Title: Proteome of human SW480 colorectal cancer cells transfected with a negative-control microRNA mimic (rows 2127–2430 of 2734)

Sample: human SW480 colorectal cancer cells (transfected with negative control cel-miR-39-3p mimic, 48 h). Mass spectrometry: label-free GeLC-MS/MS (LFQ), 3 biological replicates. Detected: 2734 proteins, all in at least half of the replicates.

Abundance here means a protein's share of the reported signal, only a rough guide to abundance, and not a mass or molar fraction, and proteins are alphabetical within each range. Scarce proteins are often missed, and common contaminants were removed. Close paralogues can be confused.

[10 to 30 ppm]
symbol	accession	protein
AATF	Q9NY61	Protein AATF
ABI1	Q8IZP0	Abl interactor 1
ACAA1	P09110	3-ketoacyl-CoA thiolase, peroxisomal
ACADSB	P45954	Short/branched chain specific acyl-CoA dehydrogenase, mitochondrial
ACOT13	Q9NPJ3	Acyl-coenzyme A thioesterase 13
ACTR1B	P42025	Beta-centractin
ACY1	Q03154	Aminoacylase-1
ADD1/ADD2	P35611	Alpha-adducin
AGL	P35573	Glycogen debranching enzyme
AHCTF1	Q8WYP5	Protein ELYS
AK6	Q9Y3D8	Adenylate kinase isoenzyme 6
AKAP1	Q92667	A-kinase anchor protein 1, mitochondrial
AKAP8L	Q9ULX6	A-kinase anchor protein 8-like
AMPD2	Q01433	AMP deaminase 2
ANAPC7	Q9UJX3	Anaphase-promoting complex subunit 7
AP2A2	O94973	AP-2 complex subunit alpha-2
APIP	Q96GX9	Methylthioribulose-1-phosphate dehydratase
ARF5	P84085	ADP-ribosylation factor 5
ARFGAP2	Q8N6H7	ADP-ribosylation factor GTPase-activating protein 2
ARHGEF16	Q5VV41	Rho guanine nucleotide exchange factor 16
ARHGEF2	Q92974	Rho guanine nucleotide exchange factor 2
ARID1A	O14497	AT-rich interactive domain-containing protein 1A
ARL1	P40616	ADP-ribosylation factor-like protein 1
ASPH	Q12797	Aspartyl/asparaginyl beta-hydroxylase
ATAD3B	Q5T9A4	ATPase family AAA domain-containing protein 3B
ATG3	Q9NT62	Ubiquitin-like-conjugating enzyme ATG3
ATP1B1	P05026	Sodium/potassium-transporting ATPase subunit beta-1
ATP6V1C1	P21283	V-type proton ATPase subunit C 1
ATP6V1G1/ATP6V1G2	O75348	V-type proton ATPase subunit G 1
AURKA	O14965	Aurora kinase A
BAIAP2L1	Q9UHR4	BAR/IMD domain-containing adapter protein 2-like 1
BCAR1	P56945	Breast cancer anti-estrogen resistance protein 1
BCAT2	O15382	Branched-chain-amino-acid aminotransferase, mitochondrial
BPNT1	O95861	3'(2'),5'-bisphosphate nucleotidase 1
BRCC3	P46736	Lys-63-specific deubiquitinase BRCC36
BRD4	O60885	Bromodomain-containing protein 4
BUD23	O43709	18S rRNA (guanine-N(7))-methyltransferase
C9orf78	Q9NZ63	Splicing factor C9orf78
CADM1	Q9BY67	Cell adhesion molecule 1
CBL/CBLB	P22681	E3 ubiquitin-protein ligase CBL
CBX1	P83916	Chromobox protein homolog 1
CCNK	O75909	Cyclin-K
CD59	P13987	CD59 glycoprotein
CDC73	Q6P1J9	Parafibromin
CDK5	Q00535	Cyclin-dependent kinase 5
CDK5RAP3	Q96JB5	CDK5 regulatory subunit-associated protein 3
CDK7	P50613	Cyclin-dependent kinase 7
CDK9	P50750	Cyclin-dependent kinase 9
CDKN2AIP	Q9NXV6	CDKN2A-interacting protein
CHAF1B	Q13112	Chromatin assembly factor 1 subunit B
CHP1	Q99653	Calcineurin B homologous protein 1
CHST11	Q9NPF2	Carbohydrate sulfotransferase 11
CKAP2	Q8WWK9	Cytoskeleton-associated protein 2
CLIP2	Q9UDT6	CAP-Gly domain-containing linker protein 2
CNOT9	Q92600	CCR4-NOT transcription complex subunit 9
COPG2	Q9UBF2	Coatomer subunit gamma-2
COQ9	O75208	Ubiquinone biosynthesis protein COQ9, mitochondrial
CPD	O75976	Carboxypeptidase D
CPPED1	Q9BRF8	Serine/threonine-protein phosphatase CPPED1
CPT2	P23786	Carnitine O-palmitoyltransferase 2, mitochondrial
CRAT	P43155	Carnitine O-acetyltransferase
CST3	P01034	Cystatin-C
CYB5A	P00167	Cytochrome b5
CZIB	Q9NWV4	CXXC motif containing zinc binding protein
DCTD	P32321	Deoxycytidylate deaminase
DCTN4	Q9UJW0	Dynactin subunit 4
DDX51	Q8N8A6	ATP-dependent RNA helicase DDX51
DEPDC7	Q96QD5	DEP domain-containing protein 7
DHFR/DHFR2	P00374	Dihydrofolate reductase
DHX16	O60231	Pre-mRNA-splicing factor ATP-dependent RNA helicase DHX16
DHX29	Q7Z478	ATP-dependent RNA helicase DHX29
DHX37	Q8IY37	Probable ATP-dependent RNA helicase DHX37
DIDO1	Q9BTC0	Death-inducer obliterator 1
DIP2B/DIP2A	Q9P265	Disco-interacting protein 2 homolog B
DNAJB6/DNAJB3/DNAJB8/…	O75190	DnaJ homolog subfamily B member 6
DNAJC11	Q9NVH1	DnaJ homolog subfamily C member 11
DPP7	Q9UHL4	Dipeptidyl peptidase 2
DR1	Q01658	Protein Dr1
DUS3L	Q96G46	tRNA-dihydrouridine(47) synthase [NAD(P)(+)]-like
ECHDC1	Q9NTX5	Ethylmalonyl-CoA decarboxylase
ECI1	P42126	Enoyl-CoA delta isomerase 1, mitochondrial
EEF1E1	O43324	Eukaryotic translation elongation factor 1 epsilon-1
EIF2B5	Q13144	Translation initiation factor eIF2B subunit epsilon
EIF4A2	Q14240	Eukaryotic initiation factor 4A-II
EIF4E2	O60573	Eukaryotic translation initiation factor 4E type 2
ELP3	Q9H9T3	Elongator complex protein 3
EPS8L3	Q8TE67	Epidermal growth factor receptor kinase substrate 8-like protein 3
ERCC6L	Q2NKX8	DNA excision repair protein ERCC-6-like
ERGIC3	Q9Y282	Endoplasmic reticulum-Golgi intermediate compartment protein 3
EXOC1	Q9NV70	Exocyst complex component 1
EXOSC1	Q9Y3B2	Exosome complex component CSL4
EXOSC3	Q9NQT5	Exosome complex component RRP40
EXOSC9	Q06265	Exosome complex component RRP45
FAH	P16930	Fumarylacetoacetase
FAM111B	Q6SJ93	Serine protease FAM111B
FAM3C	Q92520	Protein FAM3C
FAM91A1/LINC00869	Q658Y4	Protein FAM91A1
FIS1	Q9Y3D6	Mitochondrial fission 1 protein
FKBP2	P26885	Peptidyl-prolyl cis-trans isomerase FKBP2
FKBP8	Q14318	Peptidyl-prolyl cis-trans isomerase FKBP8
FNTA	P49354	Protein farnesyltransferase/geranylgeranyltransferase type-1 subunit alpha
FOXK1	P85037	Forkhead box protein K1
FYCO1	Q9BQS8	FYVE and coiled-coil domain-containing protein 1
GAA	P10253	Lysosomal alpha-glucosidase
GABARAPL2	P60520	Gamma-aminobutyric acid receptor-associated protein-like 2
GATAD2B	Q8WXI9	Transcriptional repressor p66-beta
GCLC	P48506	Glutamate--cysteine ligase catalytic subunit
GHITM	Q9H3K2	Growth hormone-inducible transmembrane protein
GIGYF2	Q6Y7W6	GRB10-interacting GYF protein 2
GIT1	Q9Y2X7	ARF GTPase-activating protein GIT1
GLRX	P35754	Glutaredoxin-1
GMPPA	Q96IJ6	Mannose-1-phosphate guanylyltransferase regulatory subunit alpha
GPC1	P35052	Glypican-1
GSK3B	P49841	Glycogen synthase kinase-3 beta
GSTZ1	O43708	Maleylacetoacetate isomerase
GTF3C5	Q9Y5Q8	General transcription factor 3C polypeptide 5
GTPBP10	A4D1E9	GTP-binding protein 10
GUK1	Q16774	Guanylate kinase
HAGH	Q16775	Hydroxyacylglutathione hydrolase, mitochondrial
HARS2	P49590	Histidine--tRNA ligase, mitochondrial
HDAC1	Q13547	Histone deacetylase 1
HGH1	Q9BTY7	Protein HGH1 homolog
HINT2	Q9BX68	Adenosine 5'-monophosphoramidase HINT2
IDI1/IDI2	Q13907	Isopentenyl-diphosphate Delta-isomerase 1
ILVBL	A1L0T0	2-hydroxyacyl-CoA lyase 2
ITCH	Q96J02	E3 ubiquitin-protein ligase Itchy homolog
JMJD6	Q6NYC1	Bifunctional arginine demethylase and lysyl-hydroxylase JMJD6
KDM3B	Q7LBC6	Lysine-specific demethylase 3B
KIF2C	Q99661	Kinesin-like protein KIF2C
KIFBP	Q96EK5	KIF-binding protein
KPNA1	P52294	Importin subunit alpha-5
L2HGDH	Q9H9P8	L-2-hydroxyglutarate dehydrogenase, mitochondrial
LARP7	Q4G0J3	La-related protein 7
LARS2	Q15031	Leucine--tRNA ligase, mitochondrial
LAS1L	Q9Y4W2	Ribosomal biogenesis protein LAS1L
LEO1	Q8WVC0	RNA polymerase-associated protein LEO1
LPCAT1	Q8NF37	Lysophosphatidylcholine acyltransferase 1
LSM12	Q3MHD2	Protein LSM12
LSM8	O95777	U6 snRNA-associated Sm-like protein LSm8
LTV1	Q96GA3	Protein LTV1 homolog
MACROH2A2	Q9P0M6	Core histone macro-H2A.2
MAP2K3	P46734	Dual specificity mitogen-activated protein kinase kinase 3
MAP4K4	O95819	Mitogen-activated protein kinase kinase kinase kinase 4
MAPKAPK3	Q16644	MAP kinase-activated protein kinase 3
MARK2	Q7KZI7	Serine/threonine-protein kinase MARK2
MAVS	Q7Z434	Mitochondrial antiviral-signaling protein
MBOAT7	Q96N66	Membrane-bound acylglycerophosphatidylinositol O-acyltransferase MBOAT7
MCAT	Q8IVS2	Malonyl-CoA-acyl carrier protein transacylase, mitochondrial
MED15	Q96RN5	Mediator of RNA polymerase II transcription subunit 15
MEMO1	Q9Y316	Protein MEMO1
MGME1	Q9BQP7	Mitochondrial genome maintenance exonuclease 1
MIX23	Q4VC31	Protein MIX23
MLKL	Q8NB16	Mixed lineage kinase domain-like protein
MPI	P34949	Mannose-6-phosphate isomerase
MPRIP	Q6WCQ1	Myosin phosphatase Rho-interacting protein
MRPL16	Q9NX20	Large ribosomal subunit protein uL16m
MRPL17	Q9NRX2	Large ribosomal subunit protein bL17m
MRPL19	P49406	Large ribosomal subunit protein bL19m
MRPL40	Q9NQ50	Large ribosomal subunit protein mL40
MRPL44	Q9H9J2	Large ribosomal subunit protein mL44
MRPL46	Q9H2W6	Large ribosomal subunit protein mL46
MRPL49	Q13405	Large ribosomal subunit protein mL49
MRPS17	Q9Y2R5	Small ribosomal subunit protein uS17m
MRPS18A	Q9NVS2	Large ribosomal subunit protein mL66
MRPS2	Q9Y399	Small ribosomal subunit protein uS2m
MYO18A	Q92614	Unconventional myosin-XVIIIa
NCDN	Q9UBB6	Neurochondrin
NCOA4	Q13772	Nuclear receptor coactivator 4
NDUFA13	Q9P0J0	NADH dehydrogenase [ubiquinone] 1 alpha subcomplex subunit 13
NDUFAB1	O14561	Acyl carrier protein, mitochondrial
NDUFB4	O95168	NADH dehydrogenase [ubiquinone] 1 beta subcomplex subunit 4
NDUFB6	O95139	NADH dehydrogenase [ubiquinone] 1 beta subcomplex subunit 6
NDUFB9	Q9Y6M9	NADH dehydrogenase [ubiquinone] 1 beta subcomplex subunit 9
NDUFV3	P56181	NADH dehydrogenase [ubiquinone] flavoprotein 3, mitochondrial
NECAP2	Q9NVZ3	Adaptin ear-binding coat-associated protein 2
NELFCD	Q8IXH7	Negative elongation factor C/D
NIF3L1	Q9GZT8	NIF3-like protein 1
NIT2	Q9NQR4	Omega-amidase NIT2
NOL10	Q9BSC4	Nucleolar protein 10
NOSIP	Q9Y314	Nitric oxide synthase-interacting protein
NSUN5/NSUN5P2/NSUN5P1	Q96P11	28S rRNA (cytosine-C(5))-methyltransferase
NT5DC1	Q5TFE4	5'-nucleotidase domain-containing protein 1
NUCKS1	Q9H1E3	Nuclear ubiquitous casein and cyclin-dependent kinase substrate 1
NUP62	P37198	Nuclear pore glycoprotein p62
NUP88	Q99567	Nuclear pore complex protein Nup88
OCIAD2	Q56VL3	OCIA domain-containing protein 2
OCLN	Q16625	Occludin
OXSR1	O95747	Serine/threonine-protein kinase OSR1
PACSIN3	Q9UKS6	Protein kinase C and casein kinase substrate in neurons protein 3
PAPOLA/PAPOLB	P51003	Poly(A) polymerase alpha
PBRM1	Q86U86	Protein polybromo-1
PDIA5	Q14554	Protein disulfide-isomerase A5
PEA15	Q15121	Astrocytic phosphoprotein PEA-15
PHF5A	Q7RTV0	PHD finger-like domain-containing protein 5A
PICALM	Q13492	Phosphatidylinositol-binding clathrin assembly protein
PIN4	Q9Y237	Peptidyl-prolyl cis-trans isomerase NIMA-interacting 4
PITRM1	Q5JRX3	Presequence protease, mitochondrial
PMVK	Q15126	Phosphomevalonate kinase
POFUT1	Q9H488	GDP-fucose protein O-fucosyltransferase 1
POLD1	P28340	DNA polymerase delta catalytic subunit
POLE3	Q9NRF9	DNA polymerase epsilon subunit 3
POLR1G	O15446	DNA-directed RNA polymerase I subunit RPA34
POLR2E	P19388	DNA-directed RNA polymerases I, II, and III subunit RPABC1
POLRMT	O00411	DNA-directed RNA polymerase, mitochondrial
PPAN	Q9NQ55	Suppressor of SWI4 1 homolog
PPCS	Q9HAB8	Phosphopantothenate--cysteine ligase
PPP1R14B	Q96C90	Protein phosphatase 1 regulatory subunit 14B
PPP1R7	Q15435	Protein phosphatase 1 regulatory subunit 7
PPP3CA/PPP3CB	Q08209	Protein phosphatase 3 catalytic subunit alpha
PPP4C	P60510	Serine/threonine-protein phosphatase 4 catalytic subunit
PRPF38B	Q5VTL8	Pre-mRNA-splicing factor 38B
PRPSAP1	Q14558	Phosphoribosyl pyrophosphate synthase-associated protein 1
PSME4	Q14997	Proteasome activator complex subunit 4
PTER	Q96BW5	N-acetyltaurine hydrolase
PTPN12	Q05209	Tyrosine-protein phosphatase non-receptor type 12
PTPN23	Q9H3S7	Tyrosine-protein phosphatase non-receptor type 23
PUS1	Q9Y606	Pseudouridylate synthase 1 homolog
PXN	P49023	Paxillin
PYCR3	Q53H96	Pyrroline-5-carboxylate reductase 3
RAB35	Q15286	Ras-related protein Rab-35
RAB3GAP2	Q9H2M9	Rab3 GTPase-activating protein non-catalytic subunit
RAB5A	P20339	Ras-related protein Rab-5A
RAB5B	P61020	Ras-related protein Rab-5B
RALB	P11234	Ras-related protein Ral-B
RELA	Q04206	Transcription factor p65
RFC1	P35251	Replication factor C subunit 1
RHEB	Q15382	GTP-binding protein Rheb
RHOB	P62745	Rho-related GTP-binding protein RhoB
RIF1	Q5UIP0	Telomere-associated protein RIF1
RMDN1	Q96DB5	Regulator of microtubule dynamics protein 1
RPA3	P35244	Replication protein A 14 kDa subunit
RPS6KA3/RPS6KA6/MAST3/…	P51812	Ribosomal protein S6 kinase alpha-3
RPUSD2	Q8IZ73	Pseudouridylate synthase RPUSD2
RRP7A/RRP7BP	Q9Y3A4	Ribosomal RNA-processing protein 7 homolog A
SAAL1	Q96ER3	Protein SAAL1
SCAF11	Q99590	Protein SCAF11
SCAF4	O95104	SR-related and CTD-associated factor 4
SCAF8	Q9UPN6	SR-related and CTD-associated factor 8
SDAD1	Q9NVU7	Protein SDA1 homolog
SEC24A	O95486	Protein transport protein Sec24A
SEPTIN10	Q9P0V9	Septin-10
SEPTIN8	Q92599	Septin-8
SHTN1	A0MZ66	Shootin-1
SIN3A	Q96ST3	Paired amphipathic helix protein Sin3a
SLC25A10	Q9UBX3	Mitochondrial dicarboxylate carrier
SLC25A4	P12235	ADP/ATP translocase 1
SLC35A4	L0R6Q1	SLC35A4 upstream open reading frame protein
SLC35B2	Q8TB61	Adenosine 3'-phospho 5'-phosphosulfate transporter 1
SLC38A5	Q8WUX1	Sodium-coupled neutral amino acid transporter 5
SLC5A3	P53794	Sodium/myo-inositol cotransporter
SLC7A8	Q9UHI5	Large neutral amino acids transporter small subunit 2
SNAP23	O00161	Synaptosomal-associated protein 23
SNAP29	O95721	Synaptosomal-associated protein 29
SPCS3	P61009	Signal peptidase complex subunit 3
SPINT1	O43278	Kunitz-type protease inhibitor 1
SPTLC2	O15270	Serine palmitoyltransferase 2
SRA1	Q9HD15	Steroid receptor RNA activator 1
SRFBP1	Q8NEF9	Serum response factor-binding protein 1
STXBP3	O00186	Syntaxin-binding protein 3
TCF25	Q9BQ70	Ribosome quality control complex subunit TCF25
TELO2	Q9Y4R8	Telomere length regulation protein TEL2 homolog
TFB2M	Q9H5Q4	Dimethyladenosine transferase 2, mitochondrial
TGOLN2	O43493	Trans-Golgi network integral membrane protein 2
THOC3	Q96J01	THO complex subunit 3
THOC6	Q86W42	THO complex subunit 6
TIGAR	Q9NQ88	Fructose-2,6-bisphosphatase TIGAR
TIMM9	Q9Y5J7	Mitochondrial import inner membrane translocase subunit Tim9
TM9SF3	Q9HD45	Transmembrane 9 superfamily member 3
TMED2	Q15363	Transmembrane emp24 domain-containing protein 2
TMEM205	Q6UW68	Transmembrane protein 205
TMEM214	Q6NUQ4	Transmembrane protein 214
TNFRSF10A	O00220	Tumor necrosis factor receptor superfamily member 10A
TNS3/TNS2/TNS1	Q68CZ2	Tensin-3
TOM1L2	Q6ZVM7	TOM1-like protein 2
TP53	P04637	Cellular tumor antigen p53
TRAPPC3	O43617	Trafficking protein particle complex subunit 3
TRIM16/TRIM16L	O95361	Tripartite motif-containing protein 16
TRIM65	Q6PJ69	E3 ubiquitin-protein ligase TRIM65
TRIP10	Q15642	Cdc42-interacting protein 4
TRMT61A	Q96FX7	tRNA (adenine(58)-N(1))-methyltransferase catalytic subunit TRMT61A
TTF2	Q9UNY4	Transcription termination factor 2
UAP1L1	Q3KQV9	UDP-N-acetylhexosamine pyrophosphorylase-like protein 1
UBA5	Q9GZZ9	Ubiquitin-like modifier-activating enzyme 5
UBE2A	P49459	Ubiquitin-conjugating enzyme E2 A
UBE3A	Q05086	Ubiquitin-protein ligase E3A
UBFD1	O14562	Ubiquitin domain-containing protein UBFD1
UBR5	O95071	E3 ubiquitin-protein ligase UBR5
UBXN7	O94888	UBX domain-containing protein 7
UQCRQ	O14949	Cytochrome b-c1 complex subunit 8
UTP11	Q9Y3A2	Probable U3 small nucleolar RNA-associated protein 11
UTP25	Q68CQ4	U3 small nucleolar RNA-associated protein 25 homolog
UTP3	Q9NQZ2	Something about silencing protein 10
VPS18	Q9P253	Vacuolar protein sorting-associated protein 18 homolog
VPS33A	Q96AX1	Vacuolar protein sorting-associated protein 33A
VPS45	Q9NRW7	Vacuolar protein sorting-associated protein 45
WASL	O00401	Actin nucleation-promoting factor WASL
WDHD1	O75717	WD repeat and HMG-box DNA-binding protein 1
WDR75	Q8IWA0	WD repeat-containing protein 75
WRNIP1	Q96S55	ATPase WRNIP1
XRCC1	P18887	DNA repair protein XRCC1
ZC3HAV1L	Q96H79	Zinc finger CCCH-type antiviral protein 1-like
ZFP91	Q96JP5	E3 ubiquitin-protein ligase ZFP91
ZMPSTE24	O75844	CAAX prenyl protease 1 homolog
ZRANB2	O95218	Zinc finger Ran-binding domain-containing protein 2